Title: PE 38:5

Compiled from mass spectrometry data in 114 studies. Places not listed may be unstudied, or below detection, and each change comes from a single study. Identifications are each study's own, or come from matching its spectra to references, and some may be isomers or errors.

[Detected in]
• blood plasma (Homo sapiens)	15 studies
• liver (Mus musculus)	13 studies
• blood plasma (Mus musculus)	9 studies
• blood serum (Homo sapiens)	5 studies
• brain (Mus musculus)	3 studies
• kidney (Mus musculus)	3 studies
• retina (Mus musculus)	3 studies
• sciatic nerve (Mus musculus)	3 studies
• heart (Mus musculus)	3 studies
• blood serum (Mus musculus)	3 studies
• Huh-7 Lok cells (Homo sapiens)	2 studies
• iPSC-derived microglia (Homo sapiens)	2 studies
• skeletal muscle (Mus musculus)	2 studies
• cecal contents (Mus musculus)	2 studies
• cerebral cortex (Mus musculus)	2 studies
• right ventricle (Ovis aries)	2 studies
• blood plasma (Rattus norvegicus)	2 studies
• eggs (Aedes albopictus)	1 study
• leaf (Arabidopsis thaliana)	1 study
• root (Arabidopsis thaliana)	1 study
• blood plasma (Canis lupus familiaris)	1 study
• larva (Danio rerio)	1 study
• head (Drosophila melanogaster)	1 study
• fruit (Fragaria x ananassa)	1 study
• whole body (Haemonchus contortus)	1 study
• Huh7 cells (Homo sapiens)	1 study
• subcutaneous adipose tissue (Homo sapiens)	1 study
• GSC 8-11 cells (Homo sapiens)	1 study
• pancreatic cyst fluid (Homo sapiens)	1 study
• skeletal muscle (Homo sapiens)	1 study
• muscle (Homo sapiens)	1 study
• liver (Homo sapiens)	1 study
• BT-549 cells (Homo sapiens)	1 study
• breast milk (Homo sapiens)	1 study
• prostate (Homo sapiens)	1 study
• 22Rv1 cells (Homo sapiens)	1 study
• BE(1)N cells (Homo sapiens)	1 study
• BE(2) cells (Homo sapiens)	1 study
• CHLA-122 cells (Homo sapiens)	1 study
• CHLA-136 cells (Homo sapiens)	1 study
• CHLA-15 cells (Homo sapiens)	1 study
• CHLA-20 cells (Homo sapiens)	1 study
• COG-N-145 cells (Homo sapiens)	1 study
• hepatocytes (Homo sapiens)	1 study
• HCT116 cells (Homo sapiens)	1 study
• umbilical cord blood plasma (Homo sapiens)	1 study
• cord blood plasma (Homo sapiens)	1 study
• brain organoids (Homo sapiens)	1 study
• HEK293T cells (Homo sapiens)	1 study
• neutrophils (Homo sapiens)	1 study
• thyroid (Homo sapiens)	1 study
• hippocampus (Homo sapiens)	1 study
• frontal cortex (Homo sapiens)	1 study
• HEK293 cells (Homo sapiens)	1 study
• HT-1080 cells (Homo sapiens)	1 study
• microglia (Homo sapiens)	1 study
• A549 cells (Homo sapiens)	1 study
• C2C12 cells (Mus musculus)	1 study
• adrenal gland (Mus musculus)	1 study
• brown adipose tissue (Mus musculus)	1 study
• ear skin (Mus musculus)	1 study
• eye (Mus musculus)	1 study
• testis (Mus musculus)	1 study
• embryonic fibroblasts (Mus musculus)	1 study
• embryonic stem cells (Mus musculus)	1 study
• induced pluripotent stem cells (Mus musculus)	1 study
• dorsal root ganglion (Mus musculus)	1 study
• macrophages (Mus musculus)	1 study
• epididymal adipose tissue (Mus musculus)	1 study
• RAW264.7 cells (Mus musculus)	1 study
• entorhinal cortex (Mus musculus)	1 study
• primary visual cortex (Mus musculus)	1 study
• cortical neurons (Mus musculus)	1 study
• activated B cells (Mus musculus)	1 study
• CH12 cells (Mus musculus)	1 study
• lung (Mus musculus)	1 study
• lung (Mus musculus with Mycobacterium tuberculosis)	1 study
• spinal cord (Mus musculus)	1 study
• heart ventricle (Mus musculus)	1 study
• mPDAC1 cells (Mus musculus)	1 study
• pancreatic cancer cells (Mus musculus)	1 study
• embryonic cerebral cortex (Mus musculus)	1 study
• feces (Mus musculus)	1 study
• CD4+ T cells (Mus musculus)	1 study
• portal vein plasma (Mus musculus)	1 study
• microglia (Mus musculus)	1 study
• cortex (Mus musculus)	1 study
• leaf (Ocimum basilicum)	1 study
• supraspinatus muscle (Rattus norvegicus)	1 study
• distal colon (Rattus norvegicus)	1 study
• colon (Rattus norvegicus)	1 study
• intestinal neoplasm (Rattus norvegicus)	1 study
• blood serum (Rattus norvegicus)	1 study
• hippocampus (Rattus norvegicus)	1 study
• gastrocnemius muscle (Rattus norvegicus)	1 study
• heart (Rattus norvegicus)	1 study
• kidney (Rattus norvegicus)	1 study
• lung (Rattus norvegicus)	1 study
• liver (Rattus norvegicus)	1 study
• brown adipose tissue (Rattus norvegicus)	1 study
• white adipose tissue (Rattus norvegicus)	1 study
• adult female worms (Schistosoma mansoni)	1 study
• cultured cells (Trypanosoma brucei brucei)	1 study

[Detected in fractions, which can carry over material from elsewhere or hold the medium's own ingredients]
• corpus luteum, lipid droplets (Bos taurus)	1 study
• skeletal muscle, mitochondria (Homo sapiens)	1 study
• frontal cortex, extracellular vesicles (Homo sapiens)	1 study
• RAW264.7 cells, dense microsomes (Mus musculus)	1 study
• RAW264.7 cells, mitochondria (Mus musculus)	1 study
• RAW264.7 cells, nucleus (Mus musculus)	1 study
• RAW264.7 cells, plasma membrane (Mus musculus)	1 study
• skeletal muscle, mitochondria (Mus musculus)	1 study
• gastrocnemius muscle, mitochondria (Rattus norvegicus)	1 study
• kidney cortex, mitochondria (Rattus norvegicus)	1 study

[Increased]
• db/db diabetic vs db/m control, in blood plasma of mice: 2.2x (n=5)
• delivery vs first trimester, in maternal blood plasma from pregnant women: 1.5x (n=56)
• trans vs cis unsaturated high-fat diet, in blood plasma of Ldlr-/- mice fed a high-fat diet enriched in trans unsaturated fatty acids vs blood plasma of Ldlr-/- mice fed a high-fat diet enriched in cis unsaturated fatty acids: 2.1x (n=10)
• Fads2 knockout vs wild type, in brain of 8-10 week old male C57BL/6J mice: 2.1x (n=3)
• high-fat diet (placebo water) vs chow diet, in cecal contents of C57BL/6J mice: 56x (n=3)
• esophageal adenocarcinoma vs healthy normal esophagus, in esophageal biopsy tissue from patients: 2.8x (n=10)
• Fads2 knockout vs wild type, in eye of 8-10 week old male C57BL/6J mice: 2.3x (n=3)
• ndufs2-/- vs wild type, in whole 7-day-old zebrafish larvae: 1.5x (n=3)
• Fads2 knockout vs wild type, in liver of 8-10 week old male C57BL/6J mice: 1.6x (n=3)
• lipid-depleted vs lipid-replete serum, in RPMI, in KrasG12D; Trp53-null mouse pancreatic ductal adenocarcinoma cells (mPDAC1) cultured in RPMI-1640: 2.8x (n=3)
• lipid-depleted vs lipid-replete serum, in TIFM, in KrasG12D; Trp53-null mouse pancreatic ductal adenocarcinoma cells (mPDAC1) cultured in TIFM: 2.1x (n=3)
• high cholesterol/high fat diet vs normal diet, both Ldlr knockout, in thioglycollate-elicited peritoneal macrophages of male mice: 2x (n=9)
• 30 days after rotator cuff tear vs before tear, in left supraspinatus muscle of rats: 1.7x (n=5)

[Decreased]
• cirrhosis vs normal liver histology, in blood plasma from adult patients undergoing surgery: 1.7x (n=20)
• swim training (4 weeks) vs non-swimming, in blood plasma of adult male FVB/N mice: 1.6x (n=6)
• alkylglycerol diet vs standard chow, in dilated cardiomyopathy, in blood plasma of 26-week-old female mice: 1.8x (n=7)
• alkylglycerol diet vs standard chow, in non-transgenic mice, in blood plasma of 26-week-old female mice: 1.7x (n=11)
• alkylglycerol diet vs standard chow, in dilated cardiomyopathy, in blood plasma of 26-week-old male mice: 1.7x (n=8)
• Fads2 knockout vs wild type, in brown adipose tissue of 8-10 week old male C57BL/6J mice: 2.5x (n=3)
• AOM vs control, in colon of rats: 1.5x (n=3)
• infarct region 3 days after ischemia/reperfusion vs sham control, in left ventricle heart tissue of mice: 2x (n=6)
• severe vs mild COVID-19, in neutrophils isolated from human blood: 1.8x (n=26)
• aged (112 weeks) vs young (8 weeks), in femoral muscle of male C57BL/6J mice: 1.8x (n=5)
• Cre-positive (Myrf loss) vs Cre-negative, 12 weeks after tamoxifen, in spinal cord of Plp1-iCKO-Myrf mice: 1.5x (n=5)
• 10 days after rotator cuff tear vs before tear, in left supraspinatus muscle of rats: 2x (n=5)
• Fads2 knockout vs wild type, in testis of 8-10 week old male C57BL/6J mice: 2.6x (n=3)

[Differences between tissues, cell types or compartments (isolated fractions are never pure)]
• cord blood vs first trimester maternal plasma, in Homo sapiens: 2.1x lower (n=44)